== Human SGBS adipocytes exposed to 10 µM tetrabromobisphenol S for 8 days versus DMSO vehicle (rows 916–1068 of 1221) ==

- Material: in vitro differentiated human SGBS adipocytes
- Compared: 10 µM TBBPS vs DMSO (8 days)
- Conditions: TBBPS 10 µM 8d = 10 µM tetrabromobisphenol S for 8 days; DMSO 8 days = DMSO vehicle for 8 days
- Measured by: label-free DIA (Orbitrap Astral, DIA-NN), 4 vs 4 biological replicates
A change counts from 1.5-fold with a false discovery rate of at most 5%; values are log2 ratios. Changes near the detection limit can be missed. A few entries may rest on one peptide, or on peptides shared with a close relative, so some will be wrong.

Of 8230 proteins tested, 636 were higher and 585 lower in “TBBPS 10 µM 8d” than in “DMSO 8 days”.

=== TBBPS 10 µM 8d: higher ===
- IFT27, Intraflagellar transport protein 27 homolog [Q9BW83] — +0.7, 4/4 agree, q=0.004
- TAF6L, TAF6-like RNA polymerase II p300/CBP-associated factor-associated factor 65 kDa subunit 6L [Q9Y6J9] — +0.7, 4/4 agree, q=0.004
- MOCS2, Molybdopterin synthase catalytic subunit [O96007] — +0.7, 4/4 agree, q=1e-05
- KRR1, KRR1 small subunit processome component homolog [Q13601] — +0.7, 4/4 agree, q=0.004
- IGBP1, Immunoglobulin-binding protein 1 [P78318] — +0.7, 4/4 agree, q=2e-05
- DUS1L, tRNA-dihydrouridine(16/17) synthase [NAD(P)(+)]-like [Q6P1R4] — +0.7, 4/4 agree, q=0.003
- PROS1, Vitamin K-dependent protein S [P07225] — +0.7, 4/4 agree, q=0.04
- LYRM2, LYR motif-containing protein 2 [Q9NU23] — +0.7, 4/4 agree, q=0.0004
- SLC25A28, Mitoferrin-2 [Q96A46] — +0.7, 4/4 agree, q=0.01
- JMY, Junction-mediating and -regulatory protein [Q8N9B5] — +0.7, 4/4 agree, q=0.008
- FAAP100, Fanconi anemia core complex-associated protein 100 [Q0VG06] — +0.7, 4/4 agree, q=0.002
- ABHD11, sn-1-specific diacylglycerol lipase ABHD11 [Q8NFV4] — +0.7, 4/4 agree, q=0.0001
- DPH1, 2-(3-amino-3-carboxypropyl)histidine synthase subunit 1 [Q9BZG8] — +0.7, 4/4 agree, q=0.0003
- DMAC2, Distal membrane-arm assembly complex protein 2 [Q9NW81] — +0.7, 4/4 agree, q=0.003
- DDT, D-dopachrome decarboxylase [P30046] — +0.7, 4/4 agree, q=0.04
- FHIP2B, FHF complex subunit HOOK-interacting protein 2B [Q86V87] — +0.7, 4/4 agree, q=0.0005
- TSSC4, U5 small nuclear ribonucleoprotein TSSC4 [Q9Y5U2] — +0.7, 4/4 agree, q=0.02
- NDUFA5, NADH dehydrogenase [ubiquinone] 1 alpha subcomplex subunit 5 [Q16718] — +0.7, 4/4 agree, q=0.0004
- KLHDC8B, Kelch domain-containing protein 8B [Q8IXV7] — +0.7, 4/4 agree, q=0.0003
- PLAAT3, Phospholipase A and acyltransferase 3 [P53816] — +0.7, 4/4 agree, q=0.001
- TLCD4, TLC domain-containing protein 4 [Q96MV1] — +0.7, 4/4 agree, q=0.01
- UBE2V1, Ubiquitin-conjugating enzyme E2 variant 1 [Q13404] — +0.7, 4/4 agree, q=9e-05
- S100A6, Protein S100-A6 [P06703] — +0.7, 4/4 agree, q=0.006
- CMC2, COX assembly mitochondrial protein 2 homolog [Q9NRP2] — +0.7, 4/4 agree, q=0.004
- ACOT2, Acyl-coenzyme A thioesterase 2, mitochondrial [P49753] — +0.7, 4/4 agree, q=0.004
- NATD1, Protein NATD1 [Q8N6N6] — +0.7, 4/4 agree, q=0.0007
- DUS2, tRNA-dihydrouridine(20) synthase [NAD(P)+]-like [Q9NX74] — +0.7, 4/4 agree, q=0.001
- MFSD9, Major facilitator superfamily domain-containing protein 9 [Q8NBP5] — +0.7, 4/4 agree, q=0.009
- NEDD4L, E3 ubiquitin-protein ligase NEDD4-like [Q96PU5] — +0.7, 4/4 agree, q=0.0003
- NIT1, Deaminated glutathione amidase [Q86X76] — +0.7, 4/4 agree, q=0.0001
- STOM, Stomatin [P27105] — +0.7, 4/4 agree, q=4e-05
- NDUFV3, NADH dehydrogenase [ubiquinone] flavoprotein 3, mitochondrial [P56181] — +0.7, 4/4 agree, q=0.0001
- BLOC1S1, Biogenesis of lysosome-related organelles complex 1 subunit 1 [P78537] — +0.7, 4/4 agree, q=0.0002
- GEMIN2, Gem-associated protein 2 [O14893] — +0.7, 4/4 agree, q=0.02
- EFNB1, Ephrin-B1 [P98172] — +0.7, 4/4 agree, q=0.0002
- PDP2, [Pyruvate dehydrogenase [acetyl-transferring]]-phosphatase 2, mitochondrial [Q9P2J9] — +0.7, 4/4 agree, q=0.0002
- PPIP5K1, Inositol hexakisphosphate and diphosphoinositol-pentakisphosphate kinase 1 [Q6PFW1] — +0.7, 4/4 agree, q=0.002
- ALDH5A1, Succinate-semialdehyde dehydrogenase, mitochondrial [P51649] — +0.7, 4/4 agree, q=3e-05
- WDR36, WD repeat-containing protein 36 [Q8NI36] — +0.7, 4/4 agree, q=0.0001
- ERI1, 3'-5' exoribonuclease 1 [Q8IV48] — +0.7, 4/4 agree, q=0.0001
- GZF1, GDNF-inducible zinc finger protein 1 [Q9H116] — +0.7, 4/4 agree, q=0.02
- STAU1, Double-stranded RNA-binding protein Staufen homolog 1 [O95793] — +0.7, 4/4 agree, q=0.0003
- PEX14, Peroxisomal membrane protein PEX14 [O75381] — +0.7, 4/4 agree, q=4e-06
- COMMD9, COMM domain-containing protein 9 [Q9P000] — +0.7, 4/4 agree, q=0.002
- TXNDC11, Thioredoxin domain-containing protein 11 [Q6PKC3] — +0.7, 4/4 agree, q=0.0001
- CCT6B, T-complex protein 1 subunit zeta-2 [Q92526] — +0.7, 4/4 agree, q=0.001
- POMGNT1, Protein O-linked-mannose beta-1,2-N-acetylglucosaminyltransferase 1 [Q8WZA1] — +0.7, 4/4 agree, q=0.0003
- MFAP2, Microfibrillar-associated protein 2 [P55001] — +0.7, 4/4 agree, q=0.03
- CNPY4, Protein canopy homolog 4 [Q8N129] — +0.7, 4/4 agree, q=0.002
- PUDP, Pseudouridine-5'-phosphatase [Q08623] — +0.7, 4/4 agree, q=0.0007
- CRKL, Crk-like protein [P46109] — +0.7, 4/4 agree, q=2e-05
- DPH2, 2-(3-amino-3-carboxypropyl)histidine synthase subunit 2 [Q9BQC3] — +0.7, 4/4 agree, q=0.0003
- NCOA4, Nuclear receptor coactivator 4 [Q13772] — +0.7, 4/4 agree, q=0.001
- CSTF2, Cleavage stimulation factor subunit 2 [P33240] — +0.7, 4/4 agree, q=0.03
- THTPA, Thiamine-triphosphatase [Q9BU02] — +0.7, 4/4 agree, q=0.05
- NOCT, Nocturnin [Q9UK39] — +0.7, 4/4 agree, q=0.01
- EDEM2, ER degradation-enhancing alpha-mannosidase-like protein 2 [Q9BV94] — +0.7, 4/4 agree, q=8e-05
- MYEF2, Myelin expression factor 2 [Q9P2K5] — +0.7, 4/4 agree, q=5e-05
- SLC35B1, Solute carrier family 35 member B1 [P78383] — +0.7, 4/4 agree, q=0.007
- CYP51A1, Lanosterol 14-alpha demethylase [Q16850] — +0.7, 4/4 agree, q=0.0002
- GSTM2, Glutathione S-transferase Mu 2 [P28161] — +0.7, 4/4 agree, q=0.0002
- UBL4A, Ubiquitin-like protein 4A [P11441] — +0.7, 4/4 agree, q=7e-05
- SLC16A7, Monocarboxylate transporter 2 [O60669] — +0.7, 4/4 agree, q=9e-05
- CDAN1, Codanin-1 [Q8IWY9] — +0.7, 4/4 agree, q=0.001
- CIAO3, Cytosolic iron-sulfur assembly component 3 [Q9H6Q4] — +0.7, 4/4 agree, q=0.006
- B3GALT6, Beta-1,3-galactosyltransferase 6 [Q96L58] — +0.7, 4/4 agree, q=0.0004
- MICU2, Calcium uptake protein 2, mitochondrial [Q8IYU8] — +0.7, 4/4 agree, q=0.002
- PCBD2, Pterin-4-alpha-carbinolamine dehydratase 2 [Q9H0N5] — +0.7, 4/4 agree, q=0.002
- MIEF1, Mitochondrial dynamics protein MIEF1 [Q9NQG6] — +0.7, 4/4 agree, q=0.0006
- CETN2, Centrin-2 [P41208] — +0.7, 4/4 agree, q=9e-05
- PEX26, Peroxisome assembly protein 26 [Q7Z412] — +0.7, 4/4 agree, q=0.01
- COX5B, Cytochrome c oxidase subunit 5B, mitochondrial [P10606] — +0.7, 4/4 agree, q=0.006
- CHP1, Calcineurin B homologous protein 1 [Q99653] — +0.7, 4/4 agree, q=0.05
- FAM151A, Protein FAM151A [Q8WW52] — +0.7, 4/4 agree, q=0.003
- RDH10, Retinol dehydrogenase 10 [Q8IZV5] — +0.7, 4/4 agree, q=4e-05
- CSTF2T, Cleavage stimulation factor subunit 2 tau variant [Q9H0L4] — +0.7, 4/4 agree, q=0.002
- ACAA1, 3-ketoacyl-CoA thiolase, peroxisomal [P09110] — +0.7, 4/4 agree, q=0.0001

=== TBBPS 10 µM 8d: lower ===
- RAB34, Ras-related protein Rab-34 [Q9BZG1] — -0.7, 4/4 agree, q=0.0005
- ARHGAP26, Rho GTPase-activating protein 26 [Q9UNA1] — -0.7, 4/4 agree, q=0.04
- PLEKHA5, Pleckstrin homology domain-containing family A member 5 [Q9HAU0] — -0.7, 4/4 agree, q=7e-05
- GIPC1, PDZ domain-containing protein GIPC1 [O14908] — -0.7, 4/4 agree, q=0.0003
- CD200, OX-2 membrane glycoprotein [P41217] — -0.7, 4/4 agree, q=0.008
- NEXN, Nexilin [Q0ZGT2] — -0.7, 4/4 agree, q=0.003
- GPNMB, Transmembrane glycoprotein NMB [Q14956] — -0.7, 4/4 agree, q=0.0005
- RAB23, Ras-related protein Rab-23 [Q9ULC3] — -0.7, 4/4 agree, q=7e-05
- TGFBR2, TGF-beta receptor type-2 [P37173] — -0.7, 4/4 agree, q=0.003
- SRGAP1, SLIT-ROBO Rho GTPase-activating protein 1 [Q7Z6B7] — -0.7, 4/4 agree, q=0.0006
- ZDHHC5, Palmitoyltransferase ZDHHC5 [Q9C0B5] — -0.7, 4/4 agree, q=0.0002
- RNF34, E3 ubiquitin-protein ligase RNF34 [Q969K3] — -0.7, 4/4 agree, q=0.04
- TIMP1, Metalloproteinase inhibitor 1 [P01033] — -0.7, 4/4 agree, q=0.005
- SLC47A1, Multidrug and toxin extrusion protein 1 [Q96FL8] — -0.7, 4/4 agree, q=0.03
- RGL2, Ral guanine nucleotide dissociation stimulator-like 2 [O15211] — -0.7, 4/4 agree, q=0.01
- SLC11A2, Natural resistance-associated macrophage protein 2 [P49281] — -0.7, 4/4 agree, q=0.02
- CAV2, Caveolin-2 [P51636] — -0.7, 4/4 agree, q=0.002
- PAPSS2, Bifunctional 3'-phosphoadenosine 5'-phosphosulfate synthase 2 [O95340] — -0.7, 4/4 agree, q=0.001
- DAPK3, Death-associated protein kinase 3 [O43293] — -0.7, 4/4 agree, q=0.0002
- SLC16A2, Monocarboxylate transporter 8 [P36021] — -0.7, 4/4 agree, q=0.0004
- ANXA2, Annexin A2 [P07355] — -0.7, 4/4 agree, q=2e-05
- IGFBP3, Insulin-like growth factor-binding protein 3 [P17936] — -0.7, 4/4 agree, q=0.001
- PLPP7, Inactive phospholipid phosphatase 7 [Q8NBV4] — -0.7, 4/4 agree, q=0.005
- RGS10, Regulator of G-protein signaling 10 [O43665] — -0.7, 4/4 agree, q=0.03
- PRSS23, Serine protease 23 [O95084] — -0.7, 4/4 agree, q=0.02
- WNT5B, Protein Wnt-5b [Q9H1J7] — -0.6, 4/4 agree, q=0.01
- FNBP1L, Formin-binding protein 1-like [Q5T0N5] — -0.6, 4/4 agree, q=0.0008
- FNDC3B, Fibronectin type III domain-containing protein 3B [Q53EP0] — -0.6, 4/4 agree, q=0.0004
- PALS1, Protein PALS1 [Q8N3R9] — -0.6, 4/4 agree, q=0.0004
- LPP, Lipoma-preferred partner [Q93052] — -0.6, 4/4 agree, q=5e-05
- HDAC7, Histone deacetylase 7 [Q8WUI4] — -0.6, 4/4 agree, q=0.0008
- FRMD6, FERM domain-containing protein 6 [Q96NE9] — -0.6, 4/4 agree, q=0.004
- PHC1, Polyhomeotic-like protein 1 [P78364] — -0.6, 4/4 agree, q=0.04
- DGKA, Diacylglycerol kinase alpha [P23743] — -0.6, 4/4 agree, q=0.0007
- RECQL, ATP-dependent DNA helicase Q1 [P46063] — -0.6, 4/4 agree, q=0.0001
- CDC42EP1, Cdc42 effector protein 1 [Q00587] — -0.6, 4/4 agree, q=0.007
- MAPK7, Mitogen-activated protein kinase 7 [Q13164] — -0.6, 4/4 agree, q=0.0005
- PPP1R14A, Protein phosphatase 1 regulatory subunit 14A [Q96A00] — -0.6, 4/4 agree, q=0.01
- PRELP, Prolargin [P51888] — -0.6, 4/4 agree, q=0.009
- CYP2U1, Cytochrome P450 2U1 [Q7Z449] — -0.6, 4/4 agree, q=0.005
- C1orf198, Uncharacterized protein C1orf198 [Q9H425] — -0.6, 4/4 agree, q=0.003
- DNASE1L1, Deoxyribonuclease-1-like 1 [P49184] — -0.6, 4/4 agree, q=0.008
- ABLIM2, Actin-binding LIM protein 2 [Q6H8Q1] — -0.6, 4/4 agree, q=0.001
- NHSL3, NHS-like protein 3 [Q9P206] — -0.6, 4/4 agree, q=0.001
- MBOAT2, Membrane-bound glycerophospholipid O-acyltransferase 2 [Q6ZWT7] — -0.6, 4/4 agree, q=0.03
- RXRA, Retinoic acid receptor RXR-alpha [P19793] — -0.6, 4/4 agree, q=0.002
- GYS1, Glycogen [starch] synthase, muscle [P13807] — -0.6, 4/4 agree, q=3e-05
- F3, Tissue factor [P13726] — -0.6, 4/4 agree, q=0.02
- MYH10, Myosin-10 [P35580] — -0.6, 4/4 agree, q=0.0001
- ITGA11, Integrin alpha-11 [Q9UKX5] — -0.6, 4/4 agree, q=0.002
- HTRA1, Serine protease HTRA1 [Q92743] — -0.6, 4/4 agree, q=0.0007
- MPHOSPH8, M-phase phosphoprotein 8 [Q99549] — -0.6, 4/4 agree, q=0.02
- PFKM, ATP-dependent 6-phosphofructokinase, muscle type [P08237] — -0.6, 4/4 agree, q=2e-05
- NFE2L1, Endoplasmic reticulum membrane sensor NFE2L1 [Q14494] — -0.6, 4/4 agree, q=0.03
- LRP1B, Low-density lipoprotein receptor-related protein 1B [Q9NZR2] — -0.6, 4/4 agree, q=0.04
- LAMA2, Laminin subunit alpha-2 [P24043] — -0.6, 4/4 agree, q=0.007
- BCL6, B-cell lymphoma 6 protein [P41182] — -0.6, 4/4 agree, q=0.02
- AKR1C1, Aldo-keto reductase family 1 member C1 [Q04828] — -0.6, 4/4 agree, q=0.007
- LMCD1, LIM and cysteine-rich domains protein 1 [Q9NZU5] — -0.6, 4/4 agree, q=0.004
- ADAMTS1, A disintegrin and metalloproteinase with thrombospondin motifs 1 [Q9UHI8] — -0.6, 4/4 agree, q=0.0004
- LXN, Latexin [Q9BS40] — -0.6, 4/4 agree, q=0.0002
- TRPV2, Transient receptor potential cation channel subfamily V member 2 [Q9Y5S1] — -0.6, 4/4 agree, q=0.02
- FZD2, Frizzled-2 [Q14332] — -0.6, 4/4 agree, q=0.01
- SYNE3, Nesprin-3 [Q6ZMZ3] — -0.6, 4/4 agree, q=0.0001
- ITGB3, Integrin beta-3 [P05106] — -0.6, 4/4 agree, q=0.007
- HMGN1, Non-histone chromosomal protein HMG-14 [P05114] — -0.6, 4/4 agree, q=0.03
- THBS2, Thrombospondin-2 [P35442] — -0.6, 4/4 agree, q=0.03
- SERPINH1, Serpin H1 [P50454] — -0.6, 4/4 agree, q=4e-05
- OSBPL3, Oxysterol-binding protein-related protein 3 [Q9H4L5] — -0.6, 4/4 agree, q=0.004
- ZBTB20, Zinc finger and BTB domain-containing protein 20 [Q9HC78] — -0.6, 4/4 agree, q=0.001
- SIPA1L3, Signal-induced proliferation-associated 1-like protein 3 [O60292] — -0.6, 4/4 agree, q=0.02
- LOXL2, Lysyl oxidase homolog 2 [Q9Y4K0] — -0.6, 4/4 agree, q=5e-05
- RHBDF1, Inactive rhomboid protein 1 [Q96CC6] — -0.6, 4/4 agree, q=0.0009
- ESD, S-formylglutathione hydrolase [P10768] — -0.6, 4/4 agree, q=0.004
- ARHGAP10, Rho GTPase-activating protein 10 [A1A4S6] — -0.6, 4/4 agree, q=7e-05
- CRIM1, Cysteine-rich motor neuron 1 protein [Q9NZV1] — -0.6, 4/4 agree, q=0.002